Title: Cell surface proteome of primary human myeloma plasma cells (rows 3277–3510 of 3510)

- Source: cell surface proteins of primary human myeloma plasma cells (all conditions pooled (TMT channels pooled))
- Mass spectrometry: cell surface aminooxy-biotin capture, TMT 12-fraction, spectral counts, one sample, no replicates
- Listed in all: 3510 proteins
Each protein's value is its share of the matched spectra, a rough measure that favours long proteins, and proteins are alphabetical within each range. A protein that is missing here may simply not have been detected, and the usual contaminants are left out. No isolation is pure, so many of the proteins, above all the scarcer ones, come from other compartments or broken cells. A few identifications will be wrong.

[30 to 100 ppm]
gene	description	annotated_in
ABCB10	ATP-binding cassette sub-family B member 10, mitochondrial	mitochondrion
ACP3	Prostatic acid phosphatase	secreted and cell membrane
ACTN1	Alpha-actinin-1	cytoplasm and cytoskeleton
ACVR1B	Activin receptor type-1B	cell membrane
ACYP2	Acylphosphatase-2	
ADRM1	Proteasomal ubiquitin receptor ADRM1	cytoplasm and nucleus
AGPS	Alkyldihydroxyacetonephosphate synthase, peroxisomal	peroxisome
AHCYL2	Adenosylhomocysteinase 3	cytoplasm and microsome
AKAP12	A-kinase anchor protein 12	cytoplasm and cell cortex
ANXA9	Annexin A9	
APOD	Apolipoprotein D	secreted
ARFIP2	Arfaptin-2	Golgi
ARHGAP17	Rho GTPase-activating protein 17	membrane and cytoplasm
ARHGAP27	Rho GTPase-activating protein 27	cytoplasm and membrane
ARHGAP5	Rho GTPase-activating protein 5	cytoplasm and cell membrane
ARL6IP5	PRA1 family protein 3	endoplasmic reticulum and cell membrane
ARMH3	Armadillo-like helical domain-containing protein 3	Golgi and cytoplasm
ARRB2	Beta-arrestin-2	cytoplasm and nucleus
ASL	Argininosuccinate lyase	
ATP5PF	ATP synthase peripheral stalk subunit F6, mitochondrial	mitochondrion
BANF1	Barrier-to-autointegration factor	nucleus and chromosome
BBOX1	Gamma-butyrobetaine dioxygenase	cytoplasm
BCKDHB	2-oxoisovalerate dehydrogenase subunit beta, mitochondrial	mitochondrion
BMP2K	BMP-2-inducible protein kinase	nucleus
BST1	ADP-ribosyl cyclase/cyclic ADP-ribose hydrolase 2	cell membrane
BTN2A2	Butyrophilin subfamily 2 member A2	membrane
C5	Complement C5	secreted and target cell membrane
CAPZA2	F-actin-capping protein subunit alpha-2	
CASP3	Caspase-3	cytoplasm
CBX3	Chromobox protein homolog 3	nucleus
CBX5	Chromobox protein homolog 5	nucleus and chromosome
CD3G	T-cell surface glycoprotein CD3 gamma chain	cell membrane
CDH1	Cadherin-1	cell junction and adherens junction
CDH17	Cadherin-17	cell membrane
CDK1	Cyclin-dependent kinase 1	nucleus and cytoplasm
CHMP2A	Charged multivesicular body protein 2a	late endosome membrane and nucleus
CIAO1	Probable cytosolic iron-sulfur protein assembly protein CIAO1	cytoplasm
CLIC3	Chloride intracellular channel protein 3	nucleus and membrane
CMPK1	UMP-CMP kinase	nucleus and cytoplasm
CMPK2	UMP-CMP kinase 2, mitochondrial	mitochondrion
COPS2	COP9 signalosome complex subunit 2	cytoplasm and nucleus
COX17	Cytochrome c oxidase copper chaperone	mitochondrion and cytoplasm
CPM	Carboxypeptidase M	cell membrane
CRAT	Carnitine O-acetyltransferase	endoplasmic reticulum and peroxisome
CRYAB	Alpha-crystallin B chain	cytoplasm and nucleus
CRYZ	Quinone oxidoreductase	cytoplasm
CSNK2A2	Casein kinase II subunit alpha'	nucleus and cytoplasm
CTAG1A	Cancer/testis antigen 1	cytoplasm
CTNNB1	Catenin beta-1	cytoplasm and nucleus
CUTA	Protein CutA	
CWF19L2	CWF19-like protein 2	
DBT	Lipoamide acyltransferase component of branched-chain alpha-keto acid dehydrogenase complex, mitochondrial	mitochondrion
DCAF8	DDB1- and CUL4-associated factor 8	nucleus and cytoplasm
DENND4C	DENN domain-containing protein 4C	cytoplasmic vesicle membrane and cell membrane
DGAT1	Diacylglycerol O-acyltransferase 1	endoplasmic reticulum
DHCR24	Delta(24)-sterol reductase	endoplasmic reticulum and Golgi
DIAPH2	Protein diaphanous homolog 2	cytoplasm and cytosol
DLG3	Disks large homolog 3	
DPY19L3	Protein C-mannosyl-transferase DPY19L3	endoplasmic reticulum
EHD3	EH domain-containing protein 3	recycling endosome membrane and cell membrane
EIF3H	Eukaryotic translation initiation factor 3 subunit H	cytoplasm
EIF3M	Eukaryotic translation initiation factor 3 subunit M	cytoplasm
ELOB	Elongin-B	nucleus
ERAL1	GTPase Era, mitochondrial	mitochondrion
ERH	Enhancer of rudimentary homolog	nucleus
ETHE1	Persulfide dioxygenase ETHE1, mitochondrial	cytoplasm and nucleus
FAAH	Fatty-acid amide hydrolase 1	endomembrane system and cytoplasm
FADS2	Acyl-CoA 6-desaturase	endoplasmic reticulum
FAM91A1	Protein FAM91A1	Golgi and cytoplasmic vesicle
FAM98B	Protein FAM98B	nucleus and cytoplasm
FECH	Ferrochelatase, mitochondrial	mitochondrion
FRMPD4	FERM and PDZ domain-containing protein 4	cell projection and dendritic spine
FUBP1	Far upstream element-binding protein 1	nucleus
FURIN	Furin	Golgi and cell membrane
FYN	Tyrosine-protein kinase Fyn	cytoplasm and nucleus
G3BP1	Ras GTPase-activating protein-binding protein 1	cytoplasm and cytosol
GBE1	1,4-alpha-glucan-branching enzyme	
GBP1	Guanylate-binding protein 1	cytoplasmic vesicle membrane and Golgi
GDI1	Rab GDP dissociation inhibitor alpha	cytoplasm and Golgi
GLIPR1	Glioma pathogenesis-related protein 1	membrane
GNA11	Guanine nucleotide-binding protein subunit alpha-11	cell membrane and cytoplasm
GNB4	Guanine nucleotide-binding protein subunit beta-4	
GNG7	Guanine nucleotide-binding protein G(I)/G(S)/G(O) subunit gamma-7	cell membrane
GPT	Alanine aminotransferase 1	cytoplasm
GRIPAP1	GRIP1-associated protein 1	early endosome membrane and recycling endosome membrane
GRK2	Beta-adrenergic receptor kinase 1	cytoplasm and cell membrane
GRSF1	G-rich sequence factor 1	mitochondrion and cytoplasm
GSK3A	Glycogen synthase kinase-3 alpha	
GSTM1	Glutathione S-transferase Mu 1	cytoplasm
GSTM3	Glutathione S-transferase Mu 3	cytoplasm
H1-0	Histone H1.0	nucleus and chromosome
HACD2	Very-long-chain (3R)-3-hydroxyacyl-CoA dehydratase 2	endoplasmic reticulum
HAT1	Histone acetyltransferase type B catalytic subunit	nucleus and mitochondrion
HMGB3	High mobility group protein B3	nucleus and chromosome
HMGN4	High mobility group nucleosome-binding domain-containing protein 4	nucleus
HNRNPH3	Heterogeneous nuclear ribonucleoprotein H3	nucleus
HOOK1	Protein Hook homolog 1	cytoplasm and cytoskeleton
HSD17B7	3-keto-steroid reductase/17-beta-hydroxysteroid dehydrogenase 7	endoplasmic reticulum
HSPA4L	Heat shock 70 kDa protein 4L	cytoplasm and nucleus
IFIT3	Interferon-induced protein with tetratricopeptide repeats 3	cytoplasm and mitochondrion
IGSF3	Immunoglobulin superfamily member 3	membrane
IL15RA	Interleukin-15 receptor subunit alpha	membrane and nucleus
INPP1	Inositol polyphosphate 1-phosphatase	
JMJD6	Bifunctional arginine demethylase and lysyl-hydroxylase JMJD6	nucleus and nucleoplasm
KDSR	3-ketodihydrosphingosine reductase	endoplasmic reticulum
KIR3DL2	Killer cell immunoglobulin-like receptor 3DL2	cell membrane
KRTDAP	Keratinocyte differentiation-associated protein	secreted
LAD1	Ladinin-1	secreted and extracellular space
LAMTOR1	Ragulator complex protein LAMTOR1	lysosome and late endosome membrane
LCLAT1	Lysocardiolipin acyltransferase 1	endoplasmic reticulum
LEPR	Leptin receptor	cell membrane and basolateral cell membrane
LRRC4B	Leucine-rich repeat-containing protein 4B	membrane and presynaptic cell membrane
LYPLAL1	Lysophospholipase-like protein 1	cytoplasm and cytosol
MANEA	Glycoprotein endo-alpha-1,2-mannosidase	Golgi
MAP2K2	Dual specificity mitogen-activated protein kinase kinase 2	cytoplasm and membrane
MAPRE1	Microtubule-associated protein RP/EB family member 1	cytoplasm and cytoskeleton
MBLAC2	Acyl-coenzyme A thioesterase MBLAC2	endoplasmic reticulum and cell membrane
MCM2	DNA replication licensing factor MCM2	nucleus and chromosome
MECP2	Methyl-CpG-binding protein 2	nucleus
MFSD10	Major facilitator superfamily domain-containing protein 10	nucleus and cell membrane
MGST3	Glutathione S-transferase 3, mitochondrial	mitochondrion
MPIG6B	Megakaryocyte and platelet inhibitory receptor G6b	endoplasmic reticulum and Golgi
MTHFD2	Bifunctional methylenetetrahydrofolate dehydrogenase/cyclohydrolase, mitochondrial	mitochondrion
MTX3	Metaxin-3	mitochondrion
MYCBP2	E3 ubiquitin-protein ligase MYCBP2	nucleus and cell projection
MYO9A	Unconventional myosin-IXa	membrane and cytoplasm
NAAA	N-acylethanolamine-hydrolyzing acid amidase	lysosome and membrane
NACA	Nascent polypeptide-associated complex subunit alpha, muscle-specific form	cytoplasm and nucleus
NAGA	Alpha-N-acetylgalactosaminidase	lysosome
NBEA	Neurobeachin	cytoplasm and membrane
NCAPH	Condensin complex subunit 2	nucleus and cytoplasm
NDUFV2	NADH dehydrogenase [ubiquinone] flavoprotein 2, mitochondrial	mitochondrion
NHLRC3	NHL repeat-containing protein 3	secreted
NTRK3	NT-3 growth factor receptor	membrane
NUP160	Nuclear pore complex protein Nup160	nucleus and nuclear pore complex
NUP214	Nuclear pore complex protein Nup214	nucleus and nuclear pore complex
NUP62	Nuclear pore glycoprotein p62	nucleus and nuclear pore complex
OAS1	2'-5'-oligoadenylate synthase 1	cytoplasm and mitochondrion
OAT	Ornithine aminotransferase, mitochondrial	mitochondrion
OCRL	Inositol polyphosphate 5-phosphatase OCRL	cytoplasmic vesicle and phagosome membrane
PARS2	Probable proline--tRNA ligase, mitochondrial	mitochondrion
PCID2	PCI domain-containing protein 2	cytoplasm and nucleus
PDE8A	High affinity cAMP-specific and IBMX-insensitive 3',5'-cyclic phosphodiesterase 8A	
PFKFB2	6-phosphofructo-2-kinase/fructose-2,6-bisphosphatase 2	
PGP	Glycerol-3-phosphate phosphatase	
PGRMC1	Membrane-associated progesterone receptor component 1	microsome membrane and smooth endoplasmic reticulum membrane
PICALM	Phosphatidylinositol-binding clathrin assembly protein	cell membrane and membrane
PIN1	Peptidyl-prolyl cis-trans isomerase NIMA-interacting 1	nucleus and cytoplasm
PIP5K1B	Phosphatidylinositol 4-phosphate 5-kinase type-1 beta	cytoplasm and cytosol
PITPNA	Phosphatidylinositol transfer protein alpha isoform	cytoplasm and nucleus
PLAUR	Urokinase plasminogen activator surface receptor	cell membrane and cell projection
PLCG1	1-phosphatidylinositol 4,5-bisphosphate phosphodiesterase gamma-1	cell projection and lamellipodium
PLEKHO1	Pleckstrin homology domain-containing family O member 1	cell membrane and nucleus
PLXNA4	Plexin-A4	cell membrane
PMPCA	Mitochondrial-processing peptidase subunit alpha	mitochondrion
POLD1	DNA polymerase delta catalytic subunit	nucleus
PPM1B	Protein phosphatase 1B	cytoplasm and cytosol
PPP1R12A	Protein phosphatase 1 regulatory subunit 12A	cytoplasm and cytoskeleton
PPP3CB	Serine/threonine-protein phosphatase 2B catalytic subunit beta isoform	cytoplasm
PPP3CC	Serine/threonine-protein phosphatase 2B catalytic subunit gamma isoform	mitochondrion
PPP3R1	Calcineurin subunit B type 1	cytoplasm and cytosol
PPP4R3A	Serine/threonine-protein phosphatase 4 regulatory subunit 3A	cytoplasm and cytoskeleton
PPP6C	Serine/threonine-protein phosphatase 6 catalytic subunit	mitochondrion and cytoplasm
PRPS2	Ribose-phosphate pyrophosphokinase 2	
PRPSAP1	Phosphoribosyl pyrophosphate synthase-associated protein 1	
PSEN2	Presenilin-2	endoplasmic reticulum and Golgi
PSMA3	Proteasome subunit alpha type-3	cytoplasm and nucleus
PSMA5	Proteasome subunit alpha type-5	cytoplasm and nucleus
PSMB4	Proteasome subunit beta type-4	cytoplasm and nucleus
PSMB5	Proteasome subunit beta type-5	cytoplasm and nucleus
PSMD4	26S proteasome non-ATPase regulatory subunit 4	
PSMD9	26S proteasome non-ATPase regulatory subunit 9	
PSME3	Proteasome activator complex subunit 3	nucleus and cytoplasm
PTMA	Prothymosin alpha	nucleus
PYGL	Glycogen phosphorylase, liver form	cytoplasm and cytosol
RAP1B	Ras-related protein Rap-1b	cell membrane and cytoplasm
RETSAT	All-trans-retinol 13,14-reductase	endoplasmic reticulum
RFC3	Replication factor C subunit 3	nucleus
RIPK1	Receptor-interacting serine/threonine-protein kinase 1	cytoplasm and cell membrane
RP2	Protein XRP2	cell membrane and cell projection
RPL35	Large ribosomal subunit protein uL29	cytoplasm
RPL37A	Large ribosomal subunit protein eL43	cytoplasm
RRAS	Ras-related protein R-Ras	cell membrane
RUFY3	Protein RUFY3	cytoplasm and endomembrane system
S100P	Protein S100-P	nucleus and cytoplasm
SASH3	SAM and SH3 domain-containing protein 3	
SCAMP1	Secretory carrier-associated membrane protein 1	Golgi and recycling endosome membrane
SCARF1	Scavenger receptor class F member 1	membrane
SEC11A	Signal peptidase complex catalytic subunit SEC11A	endoplasmic reticulum
SEC24B	Protein transport protein Sec24B	cytoplasmic vesicle and copii-coated vesicle membrane
SKP1	S-phase kinase-associated protein 1	
SLC25A35	Solute carrier family 25 member 35	mitochondrion
SLC30A6	Zinc transporter 6	Golgi
SLC35A1	CMP-sialic acid transporter	Golgi
SMAD4	Mothers against decapentaplegic homolog 4	cytoplasm and nucleus
SOD2	Superoxide dismutase [Mn], mitochondrial	mitochondrion
SOS1	Son of sevenless homolog 1	
SPCS1	Signal peptidase complex subunit 1	endoplasmic reticulum
SQSTM1	Sequestosome-1	cytoplasmic vesicle and autophagosome
SRP9	Signal recognition particle 9 kDa protein	cytoplasm
STS	Steryl-sulfatase	cytoplasmic vesicle and secretory vesicle
STX17	Syntaxin-17	endoplasmic reticulum and smooth endoplasmic reticulum membrane
SUPT5H	Transcription elongation factor SPT5	nucleus
TAOK2	Serine/threonine-protein kinase TAO2	cytoplasmic vesicle membrane and cytoplasm
TCTN3	Tectonic-3	membrane
TJAP1	Tight junction-associated protein 1	Golgi and cell junction
TK2	Thymidine kinase 2, mitochondrial	mitochondrion
TMED2	Transmembrane emp24 domain-containing protein 2	cytoplasmic vesicle membrane and cytoplasmic vesicle
TMEM115	Transmembrane protein 115	Golgi
TMEM205	Transmembrane protein 205	membrane
TMEM41B	Transmembrane protein 41B	endoplasmic reticulum and endomembrane system
TMSB4X	Thymosin beta-4	cytoplasm and cytoskeleton
TNFAIP3	Tumor necrosis factor alpha-induced protein 3	cytoplasm and nucleus
TNFSF13	Tumor necrosis factor ligand superfamily member 13	secreted
TPD52	Tumor protein D52	
TPD52L2	Tumor protein D54	
TRIP13	Pachytene checkpoint protein 2 homolog	
TSN	Translin	cytoplasm and nucleus
TSPAN15	Tetraspanin-15	cell membrane and late endosome membrane
TSPAN5	Tetraspanin-5	cell membrane
TTI1	TELO2-interacting protein 1 homolog	cytoplasm
TUBB2A	Tubulin beta-2A chain	cytoplasm and cytoskeleton
TUT7	Terminal uridylyltransferase 7	cytoplasm
TXNRD2	Thioredoxin reductase 2, mitochondrial	mitochondrion
UBE2I	SUMO-conjugating enzyme UBC9	nucleus and cytoplasm
UBE2L6	Ubiquitin/ISG15-conjugating enzyme E2 L6	
UBE3C	Ubiquitin-protein ligase E3C	
UBFD1	Ubiquitin domain-containing protein UBFD1	
USP10	Ubiquitin carboxyl-terminal hydrolase 10	cytoplasm and nucleus
VBP1	Prefoldin subunit 3	cytoplasm and nucleus
VPS4B	Vacuolar protein sorting-associated protein 4B	late endosome membrane
WASL	Actin nucleation-promoting factor WASL	cytoplasm and cytoskeleton
YBX3	Y-box-binding protein 3	cytoplasm and nucleus
ZFAND6	AN1-type zinc finger protein 6	cytoplasm